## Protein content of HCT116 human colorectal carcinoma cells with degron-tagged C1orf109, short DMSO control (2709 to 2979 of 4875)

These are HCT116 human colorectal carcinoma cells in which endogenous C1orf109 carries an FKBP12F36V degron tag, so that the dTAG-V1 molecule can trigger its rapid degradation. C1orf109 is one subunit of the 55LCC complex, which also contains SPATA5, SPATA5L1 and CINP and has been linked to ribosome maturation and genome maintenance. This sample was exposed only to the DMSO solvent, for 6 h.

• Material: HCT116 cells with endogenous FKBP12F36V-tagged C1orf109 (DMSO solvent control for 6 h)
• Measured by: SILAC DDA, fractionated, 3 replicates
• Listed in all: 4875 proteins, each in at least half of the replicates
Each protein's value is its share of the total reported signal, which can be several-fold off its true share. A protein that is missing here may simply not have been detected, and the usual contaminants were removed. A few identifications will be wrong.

• Ragulator complex protein LAMTOR3 (LAMTOR3) [Q9UHA4]: 35 ppm
• ATP-binding cassette sub-family C member 2 (ABCC2) [Q92887]: 35 ppm
• WD repeat-containing protein 26 (WDR26) [Q9H7D7]: 35 ppm
• S1 RNA-binding domain-containing protein 1 (SRBD1) [Q8N5C6]: 35 ppm
• Large ribosomal subunit protein uL18m (MRPL18) [Q9H0U6]: 35 ppm
• Serine dehydratase-like (SDSL) [Q96GA7]: 35 ppm
• Ubiquitin-like domain-containing CTD phosphatase 1 (UBLCP1) [Q8WVY7]: 35 ppm
• Serine/threonine-protein phosphatase 2A 65 kDa regulatory subunit A beta isoform (PPP2R1B) [P30154]: 35 ppm
• Syntaxin-18 (STX18) [Q9P2W9]: 35 ppm
• DnaJ homolog subfamily C member 13 (DNAJC13) [O75165]: 35 ppm
• SUN domain-containing protein 2 (SUN2) [Q9UH99]: 35 ppm
• Pre-mRNA-splicing factor 38B (PRPF38B) [Q5VTL8]: 35 ppm
• COP9 signalosome complex subunit 7a (COPS7A) [Q9UBW8]: 35 ppm
• Transcription factor BTF3 homolog 4 (BTF3L4) [Q96K17]: 35 ppm
• Exportin-7 (XPO7) [Q9UIA9]: 35 ppm
• Lysosome membrane protein 2 (SCARB2) [Q14108]: 35 ppm
• 2-amino-3-ketobutyrate coenzyme A ligase, mitochondrial (GCAT) [O75600]: 35 ppm
• ADP-ribosylation factor-binding protein GGA1 (GGA1) [Q9UJY5]: 35 ppm
• Ribose-phosphate pyrophosphokinase 2 (PRPS2) [P11908]: 35 ppm
• Cytochrome b5 (CYB5A) [P00167]: 35 ppm
• Protein pelota homolog (PELO) [Q9BRX2]: 35 ppm
• Large ribosomal subunit protein uL30m (MRPL30) [Q8TCC3]: 35 ppm
• Tyrosine-protein kinase Lyn (LYN) [P07948]: 35 ppm
• Vacuolar protein sorting-associated protein VTA1 homolog (VTA1) [Q9NP79]: 35 ppm
• Kynurenine--oxoglutarate transaminase 3 (KYAT3) [Q6YP21]: 35 ppm
• Pre-mRNA-splicing factor CWC22 homolog (CWC22) [Q9HCG8]: 35 ppm, found in 2 of 3
• SH3 and PX domain-containing protein 2B (SH3PXD2B) [A1X283]: 35 ppm
• Clusterin (CLU) [P10909]: 35 ppm
• Glutamine amidotransferase-like class 1 domain-containing protein 1 (GATD1) [Q8NB37]: 34 ppm
• Wings apart-like protein homolog (WAPL) [Q7Z5K2]: 34 ppm
• Protein PRR14L (PRR14L) [Q5THK1]: 34 ppm
• Heat shock factor protein 1 (HSF1) [Q00613]: 34 ppm
• tRNA (guanine(37)-N(1))-methyltransferase (TRMT5) [Q32P41]: 34 ppm
• Nectin-2 (NECTIN2) [Q92692]: 34 ppm
• Negative elongation factor E (NELFE) [P18615]: 34 ppm
• Teneurin-3 (TENM3) [Q9P273]: 34 ppm
• Ragulator complex protein LAMTOR1 (LAMTOR1) [Q6IAA8]: 34 ppm
• Heme A synthase COX15 (COX15) [Q7KZN9]: 34 ppm
• Lanosterol synthase (LSS) [P48449]: 34 ppm
• Integrator complex assembly factor BRAT1 (BRAT1) [Q6PJG6]: 34 ppm
• Zinc finger CCCH domain-containing protein 13 (ZC3H13) [Q5T200]: 34 ppm
• Quinone oxidoreductase PIG3 (TP53I3) [Q53FA7]: 34 ppm
• Ubiquitin-conjugating enzyme E2 variant 2 (UBE2V2) [Q15819]: 34 ppm
• Serine/arginine-rich splicing factor 5 (SRSF5) [Q13243]: 34 ppm
• Centrosomal protein of 290 kDa (CEP290) [O15078]: 34 ppm
• Something about silencing protein 10 (UTP3) [Q9NQZ2]: 34 ppm
• Helicase-like transcription factor (HLTF) [Q14527]: 34 ppm
• Sorting nexin-12 (SNX12) [Q9UMY4]: 34 ppm
• Nuclear receptor coactivator 5 (NCOA5) [Q9HCD5]: 34 ppm
• Protein Hook homolog 1 (HOOK1) [Q9UJC3]: 34 ppm
• Lethal(2) giant larvae protein homolog 1 (LLGL1) [Q15334]: 34 ppm
• Mitochondrial mRNA pseudouridine synthase RPUSD3 (RPUSD3) [Q6P087]: 34 ppm
• mRNA-decapping enzyme 1A (DCP1A) [Q9NPI6]: 34 ppm
• Probable U3 small nucleolar RNA-associated protein 11 (UTP11) [Q9Y3A2]: 34 ppm
• Protein MAL2 (MAL2) [Q969L2]: 34 ppm
• Metal cation symporter ZIP14 (SLC39A14) [Q15043]: 34 ppm
• Succinate dehydrogenase assembly factor 2, mitochondrial (SDHAF2) [Q9NX18]: 34 ppm, found in 2 of 3
• 12S rRNA N(4)-cytidine methyltransferase METTL15 (METTL15) [A6NJ78]: 34 ppm
• DnaJ homolog subfamily C member 1 (DNAJC1) [Q96KC8]: 34 ppm, found in 2 of 3
• Ribonucleoside-diphosphate reductase subunit M2 (RRM2) [P31350]: 33 ppm
• Small ribosomal subunit protein mS33 (MRPS33) [Q9Y291]: 33 ppm
• Aladin (AAAS) [Q9NRG9]: 33 ppm
• Bis(5'-nucleosyl)-tetraphosphatase [asymmetrical] (NUDT2) [P50583]: 33 ppm
• Rho-related GTP-binding protein RhoF (RHOF) [Q9HBH0]: 33 ppm
• Nucleolar pre-ribosomal-associated protein 1 (URB1) [O60287]: 33 ppm, found in 2 of 3
• Mitochondrial adenyl nucleotide antiporter SLC25A25 (SLC25A25) [Q6KCM7]: 33 ppm
• RUN and FYVE domain-containing protein 1 (RUFY1) [Q96T51]: 33 ppm
• Actin-histidine N-methyltransferase (SETD3) [Q86TU7]: 33 ppm
• Protein SCAF11 (SCAF11) [Q99590]: 33 ppm
• Alpha-mannosidase 2 (MAN2A1) [Q16706]: 33 ppm
• Methyl-CpG-binding protein 2 (MECP2) [P51608]: 33 ppm
• RNA polymerase II subunit A C-terminal domain phosphatase SSU72 (SSU72) [Q9NP77]: 33 ppm
• PABIR family member 2 (PABIR2) [G1UD79]: 33 ppm
• E3 ubiquitin-protein ligase LRSAM1 (LRSAM1) [Q6UWE0]: 33 ppm, found in 2 of 3
• Ras-related protein Rab-5B (RAB5B) [P61020]: 33 ppm
• DnaJ homolog subfamily B member 12 (DNAJB12) [Q9NXW2]: 33 ppm
• Telomere-associated protein RIF1 (RIF1) [Q5UIP0]: 33 ppm
• High mobility group protein HMGI-C (HMGA2) [P52926]: 33 ppm
• Tyrosine-protein kinase Yes (YES1) [P07947]: 33 ppm
• Heat shock 70 kDa protein 14 (HSPA14) [Q0VDF9]: 33 ppm
• Immunity-related GTPase family Q protein (IRGQ) [Q8WZA9]: 33 ppm
• Aminoacylase-1 (ACY1) [Q03154]: 33 ppm, found in 2 of 3
• Esterase OVCA2 (OVCA2) [Q8WZ82]: 33 ppm
• Anaphase-promoting complex subunit 7 (ANAPC7) [Q9UJX3]: 33 ppm
• ATP-dependent DNA helicase Q1 (RECQL) [P46063]: 33 ppm
• Integrin alpha-5 (ITGA5) [P08648]: 33 ppm
• Methylmalonyl-CoA mutase, mitochondrial (MMUT) [P22033]: 32 ppm
• Transmembrane protein 33 (TMEM33) [P57088]: 32 ppm
• Protein argonaute-2 (AGO2) [Q9UKV8]: 32 ppm
• Peroxisomal bifunctional enzyme (EHHADH) [Q08426]: 32 ppm
• Acetyl-coenzyme A synthetase, cytoplasmic (ACSS2) [Q9NR19]: 32 ppm
• Neudesin (NENF) [Q9UMX5]: 32 ppm
• Adenosylhomocysteinase 3 (AHCYL2) [Q96HN2]: 32 ppm
• Spermatid perinuclear RNA-binding protein (STRBP) [Q96SI9]: 32 ppm, found in 2 of 3
• Glutathione S-transferase theta-2B (GSTT2B/GSTT2) [P0CG30]: 32 ppm
• Crooked neck-like protein 1 (CRNKL1) [Q9BZJ0]: 32 ppm
• ADP-ribosylation factor-like protein 1 (ARL1) [P40616]: 32 ppm
• Beta-2-microglobulin (B2M) [P61769]: 32 ppm
• Frataxin, mitochondrial (FXN) [Q16595]: 32 ppm
• Angio-associated migratory cell protein (AAMP) [Q13685]: 32 ppm
• Thiopurine S-methyltransferase (TPMT) [P51580]: 32 ppm
• Syndecan-1 (SDC1) [P18827]: 32 ppm
• Serine/threonine-protein kinase PAK 4 (PAK4) [O96013]: 32 ppm
• TATA element modulatory factor (TMF1) [P82094]: 32 ppm
• Probable bifunctional dTTP/UTP pyrophosphatase/methyltransferase protein (ASMTL) [O95671]: 32 ppm, found in 2 of 3
• RNA demethylase ALKBH5 (ALKBH5) [Q6P6C2]: 32 ppm
• Thymocyte nuclear protein 1 (THYN1) [Q9P016]: 32 ppm
• V-type proton ATPase subunit D (ATP6V1D) [Q9Y5K8]: 32 ppm
• THO complex subunit 1 (THOC1) [Q96FV9]: 32 ppm
• Copper chaperone for superoxide dismutase (CCS) [O14618]: 32 ppm
• Ran-binding protein 9 (RANBP9) [Q96S59]: 32 ppm
• Toll-interacting protein (TOLLIP) [Q9H0E2]: 32 ppm
• Gamma-taxilin (TXLNG) [Q9NUQ3]: 32 ppm
• Large ribosomal subunit protein mL42 (MRPL42) [Q9Y6G3]: 32 ppm
• Heat shock 70 kDa protein 13 (HSPA13) [P48723]: 32 ppm
• Zinc finger protein 592 (ZNF592) [Q92610]: 32 ppm, found in 2 of 3
• WD repeat-containing protein 82 (WDR82) [Q6UXN9]: 32 ppm
• UDP-N-acetylhexosamine pyrophosphorylase (UAP1) [Q16222]: 32 ppm
• Dehydrogenase/reductase SDR family member 4 (DHRS4) [Q9BTZ2]: 32 ppm
• Deubiquitinase OTUD6B (OTUD6B) [Q8N6M0]: 32 ppm
• Bifunctional arginine demethylase and lysyl-hydroxylase JMJD6 (JMJD6) [Q6NYC1]: 31 ppm
• 5-formyltetrahydrofolate cyclo-ligase (MTHFS) [P49914]: 31 ppm
• Caspase recruitment domain-containing protein 19 (CARD19) [Q96LW7]: 31 ppm
• Coxsackievirus and adenovirus receptor (CXADR) [P78310]: 31 ppm
• Signal transducing adapter molecule 1 (STAM) [Q92783]: 31 ppm
• Armadillo repeat-containing X-linked protein 3 (ARMCX3) [Q9UH62]: 31 ppm
• Cleavage and polyadenylation specificity factor subunit 3 (CPSF3) [Q9UKF6]: 31 ppm, found in 2 of 3
• Gem-associated protein 4 (GEMIN4) [P57678]: 31 ppm
• Dedicator of cytokinesis protein 7 (DOCK7) [Q96N67]: 31 ppm
• Protein PBDC1 (PBDC1) [Q9BVG4]: 31 ppm
• Inositol 1,4,5-trisphosphate-gated calcium channel ITPR2 (ITPR2) [Q14571]: 31 ppm
• Dynactin subunit 3 (DCTN3) [O75935]: 31 ppm
• Ribosome maturation protein SBDS (SBDS) [Q9Y3A5]: 31 ppm
• Microsomal glutathione S-transferase 1 (MGST1) [P10620]: 31 ppm
• Mitotic spindle assembly checkpoint protein MAD1 (MAD1L1) [Q9Y6D9]: 31 ppm, found in 2 of 3
• Peptidylprolyl isomerase domain and WD repeat-containing protein 1 (PPWD1) [Q96BP3]: 31 ppm
• Iron-responsive element-binding protein 2 (IREB2) [P48200]: 31 ppm
• Zinc finger protein 512 (ZNF512) [Q96ME7]: 31 ppm
• Serine/threonine-protein kinase PAK 1 (PAK1) [Q13153]: 31 ppm
• Steroid receptor RNA activator 1 (SRA1) [Q9HD15]: 31 ppm
• Mediator of RNA polymerase II transcription subunit 24 (MED24) [O75448]: 31 ppm
• Neurogenic locus notch homolog protein 1 (NOTCH1) [P46531]: 31 ppm
• Origin recognition complex subunit 4 (ORC4) [O43929]: 31 ppm
• TBC1 domain family member 24 (TBC1D24) [Q9ULP9]: 31 ppm
• Rho GTPase-activating protein 17 (ARHGAP17) [Q68EM7]: 31 ppm
• NHS-like protein 3 (NHSL3) [Q9P206]: 31 ppm
• Paralemmin-1 (PALM) [O75781]: 31 ppm
• Casein kinase I isoform delta (CSNK1D) [P48730]: 31 ppm
• Serine palmitoyltransferase 2 (SPTLC2) [O15270]: 31 ppm
• Histone PARylation factor 1 (HPF1) [Q9NWY4]: 31 ppm
• Volume-regulated anion channel subunit LRRC8E (LRRC8E) [Q6NSJ5]: 31 ppm
• NF-kappa-B essential modulator (IKBKG) [Q9Y6K9]: 30 ppm
• Transcription initiation factor IIE subunit beta (GTF2E2) [P29084]: 30 ppm
• CCR4-NOT transcription complex subunit 9 (CNOT9) [Q92600]: 30 ppm
• Cohesin subunit SA-2 (STAG2) [Q8N3U4]: 30 ppm
• Nuclear receptor-binding protein (NRBP1) [Q9UHY1]: 30 ppm
• E3 ubiquitin-protein ligase RNF13 (RNF13) [O43567]: 30 ppm
• Exonuclease 3'-5' domain-containing protein 2 (EXD2) [Q9NVH0]: 30 ppm
• TBC1 domain family member 15 (TBC1D15) [Q8TC07]: 30 ppm
• DNA mismatch repair protein Msh6 (MSH6) [P52701]: 30 ppm
• Phosphatidylinositol 4-phosphate 3-kinase C2 domain-containing subunit alpha (PIK3C2A) [O00443]: 30 ppm
• Serine/threonine-protein kinase N2 (PKN2) [Q16513]: 30 ppm
• DNA fragmentation factor subunit beta (DFFB) [O76075]: 30 ppm
• Cytokine receptor-like factor 3 (CRLF3) [Q8IUI8]: 30 ppm
• Adaptin ear-binding coat-associated protein 2 (NECAP2) [Q9NVZ3]: 30 ppm
• DNA-directed RNA polymerase II subunit RPB7 (POLR2G) [P62487]: 30 ppm
• Protein TASOR (TASOR) [Q9UK61]: 30 ppm
• Sodium-coupled neutral amino acid symporter 1 (SLC38A1) [Q9H2H9]: 30 ppm
• Transformer-2 protein homolog alpha (TRA2A) [Q13595]: 30 ppm
• Protein PAXX (PAXX) [Q9BUH6]: 30 ppm
• Small ribosomal subunit protein uS10m (MRPS10) [P82664]: 30 ppm, found in 2 of 3
• Guanine nucleotide-binding protein G(I)/G(S)/G(O) subunit gamma-10 (GNG10) [P50151]: 30 ppm
• Wolframin (WFS1) [O76024]: 30 ppm
• Propionyl-CoA carboxylase beta chain, mitochondrial (PCCB) [P05166]: 30 ppm
• Translation initiation factor eIF2B subunit alpha (EIF2B1) [Q14232]: 30 ppm
• Protein GOLM2 (GOLM2) [Q6P4E1]: 30 ppm
• Major prion protein (PRNP) [P04156]: 30 ppm
• Dynactin subunit 6 (DCTN6) [O00399]: 30 ppm
• Condensin complex subunit 1 (NCAPD2) [Q15021]: 30 ppm
• Electrogenic aspartate/glutamate antiporter SLC25A13, mitochondrial (SLC25A13) [Q9UJS0]: 30 ppm, found in 2 of 3
• Zinc finger protein ZPR1 (ZPR1) [O75312]: 30 ppm
• Stearoyl-CoA desaturase 5 (SCD5) [Q86SK9]: 30 ppm
• Protein scribble homolog (SCRIB) [Q14160]: 29 ppm
• V-type proton ATPase subunit H (ATP6V1H) [Q9UI12]: 29 ppm
• E3 ubiquitin-protein ligase ZFP91 (ZFP91) [Q96JP5]: 29 ppm
• Protein FAM98A (FAM98A) [Q8NCA5]: 29 ppm
• Ras-related protein Rab-3B (RAB3B) [P20337]: 29 ppm, found in 2 of 3
• Lymphocyte function-associated antigen 3 (CD58) [P19256]: 29 ppm
• Anillin (ANLN) [Q9NQW6]: 29 ppm
• Ester hydrolase C11orf54 (C11orf54) [Q9H0W9]: 29 ppm, found in 2 of 3
• Lysophospholipase D GDPD1 (GDPD1) [Q8N9F7]: 29 ppm
• tRNA (guanine(6)-N(2))-methyltransferase THUMP3 (THUMPD3) [Q9BV44]: 29 ppm
• Ribose-5-phosphate isomerase (RPIA) [P49247]: 29 ppm
• Engulfment and cell motility protein 3 (ELMO3) [Q96BJ8]: 29 ppm
• Serine/threonine-protein kinase 3 (STK3) [Q13188]: 29 ppm
• SCY1-like protein 2 (SCYL2) [Q6P3W7]: 29 ppm
• HLA class I histocompatibility antigen, B alpha chain (HLA-B) [P01889]: 29 ppm
• Calretinin (CALB2) [P22676]: 29 ppm
• Unconventional myosin-Va (MYO5A) [Q9Y4I1]: 29 ppm
• Cell division cycle protein 27 homolog (CDC27) [P30260]: 29 ppm
• Transforming acidic coiled-coil-containing protein 1 (TACC1) [O75410]: 29 ppm
• Autophagy protein 5 (ATG5) [Q9H1Y0]: 29 ppm
• Transformation/transcription domain-associated protein (TRRAP) [Q9Y4A5]: 29 ppm
• Vesicle transport through interaction with t-SNAREs homolog 1A (VTI1A) [Q96AJ9]: 29 ppm
• Sideroflexin-4 (SFXN4) [Q6P4A7]: 29 ppm
• Protein LSM12 (LSM12) [Q3MHD2]: 29 ppm, found in 2 of 3
• DNA-directed RNA polymerase I subunit RPA2 (POLR1B) [Q9H9Y6]: 29 ppm
• V-type proton ATPase subunit F (ATP6V1F) [Q16864]: 29 ppm
• Partitioning defective 3 homolog (PARD3) [Q5VWV2]: 29 ppm
• Serine/threonine-protein kinase MRCK gamma (CDC42BPG) [Q6DT37]: 29 ppm
• Ras-related protein Rab-5A (RAB5A) [P20339]: 29 ppm
• Splicing regulatory glutamine/lysine-rich protein 1 (SREK1) [Q8WXA9]: 29 ppm
• Leucine zipper transcription factor-like protein 1 (LZTFL1) [Q9NQ48]: 29 ppm
• Huntingtin (HTT) [P42858]: 29 ppm, found in 2 of 3
• Mediator of RNA polymerase II transcription subunit 4 (MED4) [Q9NPJ6]: 29 ppm
• Serine/threonine-protein kinase tousled-like 2 (TLK2) [Q86UE8]: 29 ppm
• DnaJ homolog subfamily C member 5 (DNAJC5) [Q9H3Z4]: 29 ppm
• Huntingtin-interacting protein 1 (HIP1) [O00291]: 29 ppm
• Ribosomal biogenesis protein LAS1L (LAS1L) [Q9Y4W2]: 29 ppm, found in 2 of 3
• Equilibrative nucleoside transporter 1 (SLC29A1) [Q99808]: 28 ppm
• RNA binding protein fox-1 homolog 2 (RBFOX2/RBFOX1) [O43251]: 28 ppm, found in 2 of 3
• pre-mRNA 3' end processing protein WDR33 (WDR33) [Q9C0J8]: 28 ppm, found in 2 of 3
• Membrane cofactor protein (CD46) [P15529]: 28 ppm, found in 2 of 3
• Solute carrier family 38 member 10 (SLC38A10) [Q9HBR0]: 28 ppm, found in 2 of 3
• Protein O-mannosyl-transferase TMTC3 (TMTC3) [Q6ZXV5]: 28 ppm
• UDP-N-acetylglucosamine transferase subunit ALG13 (ALG13) [Q9NP73]: 28 ppm
• Ubiquitin conjugation factor E4 A (UBE4A) [Q14139]: 28 ppm
• Tubulin gamma-1 chain (TUBG1/TUBG2) [P23258]: 28 ppm
• SR-related and CTD-associated factor 4 (SCAF4) [O95104]: 28 ppm
• Cytochrome c oxidase assembly factor 7 (COA7) [Q96BR5]: 28 ppm
• Methylmalonate-semialdehyde/malonate-semialdehyde dehydrogenase [acylating], mitochondrial (ALDH6A1) [Q02252]: 28 ppm
• NADH dehydrogenase [ubiquinone] 1 beta subcomplex subunit 9 (NDUFB9) [Q9Y6M9]: 28 ppm
• Cofilin-2 (CFL2) [Q9Y281]: 28 ppm
• Anthrax toxin receptor 1 (ANTXR1) [Q9H6X2]: 28 ppm, found in 2 of 3
• Serine/threonine-protein phosphatase 4 regulatory subunit 1 (PPP4R1) [Q8TF05]: 28 ppm
• Exportin-T (XPOT) [O43592]: 28 ppm
• NPC intracellular cholesterol transporter 1 (NPC1) [O15118]: 28 ppm, found in 2 of 3
• Transmembrane protein 263 (TMEM263) [Q8WUH6]: 28 ppm
• Mitochondrial chaperone BCS1 (BCS1L) [Q9Y276]: 28 ppm
• Ubiquinol-cytochrome c reductase complex assembly factor 1 (UQCC1) [Q9NVA1]: 28 ppm
• Peptidyl-prolyl cis-trans isomerase NIMA-interacting 1 (PIN1) [Q13526]: 28 ppm
• Regulator of nonsense transcripts 2 (UPF2) [Q9HAU5]: 28 ppm
• Short-chain specific acyl-CoA dehydrogenase, mitochondrial (ACADS) [P16219]: 28 ppm
• Exocyst complex component 3 (EXOC3) [O60645]: 28 ppm
• Metal transporter CNNM2 (CNNM2) [Q9H8M5]: 28 ppm, found in 2 of 3
• G patch domain-containing protein 8 (GPATCH8) [Q9UKJ3]: 28 ppm
• Pleckstrin homology-like domain family B member 2 (PHLDB2) [Q86SQ0]: 28 ppm
• DnaJ homolog subfamily B member 6 (DNAJB6) [O75190]: 28 ppm
• General transcription and DNA repair factor IIH helicase subunit XPD (ERCC2) [P18074]: 28 ppm
• NF-kappa-B-activating protein (NKAP) [Q8N5F7]: 28 ppm
• 5'-nucleotidase domain-containing protein 3 (NT5DC3) [Q86UY8]: 28 ppm
• Charged multivesicular body protein 1b (CHMP1B) [Q7LBR1]: 28 ppm
• Thioredoxin-related transmembrane protein 2 (TMX2) [Q9Y320]: 28 ppm, found in 2 of 3
• N-terminal kinase-like protein (SCYL1) [Q96KG9]: 28 ppm
• B-cell receptor-associated protein 29 (BCAP29) [Q9UHQ4]: 28 ppm
• Probable serine carboxypeptidase CPVL (CPVL) [Q9H3G5]: 28 ppm
• Ankycorbin (RAI14) [Q9P0K7]: 28 ppm, found in 2 of 3
• Bcl-2-binding component 3, isoforms 1/2 (BBC3) [Q9BXH1]: 28 ppm
• Arginyl-tRNA--protein transferase 1 (ATE1) [O95260]: 28 ppm
• RNA guanine-N7 methyltransferase activating subunit (RAMAC/RAMACL) [Q9BTL3]: 28 ppm
• RNA-binding protein PNO1 (PNO1) [Q9NRX1]: 27 ppm, found in 2 of 3
• Beta-2-syntrophin (SNTB2) [Q13425]: 27 ppm
• Pre-mRNA-splicing regulator WTAP (WTAP) [Q15007]: 27 ppm
• Cell cycle control protein 50A (TMEM30A) [Q9NV96]: 27 ppm
• Cartilage-associated protein (CRTAP) [O75718]: 27 ppm
• Mitogen-activated protein kinase 3 (MAPK3) [P27361]: 27 ppm
• ADP-dependent glucokinase (ADPGK) [Q9BRR6]: 27 ppm
• Endoplasmic reticulum-Golgi intermediate compartment protein 3 (ERGIC3) [Q9Y282]: 27 ppm
• Nucleoporin NUP188 (NUP188) [Q5SRE5]: 27 ppm, found in 2 of 3
• Beta-hexosaminidase subunit alpha (HEXA) [P06865]: 27 ppm, found in 2 of 3
• Fidgetin-like protein 1 (FIGNL1) [Q6PIW4]: 27 ppm